# Paraflagellar rod component, putative (Tc00.1047053506755.20), Trypanosoma cruzi [Q4DWL5]

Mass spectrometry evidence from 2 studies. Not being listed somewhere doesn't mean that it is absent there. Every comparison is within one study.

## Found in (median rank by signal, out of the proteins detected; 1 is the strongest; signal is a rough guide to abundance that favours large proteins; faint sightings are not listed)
epimastigotes: rank 820 of 7500 (1 study)
trypomastigotes: rank 740 of 3400 (1 study)
cultured cells: rank 820 of 1900 (1 study)
cultured cells: rank 1300 of 1900 (1 study)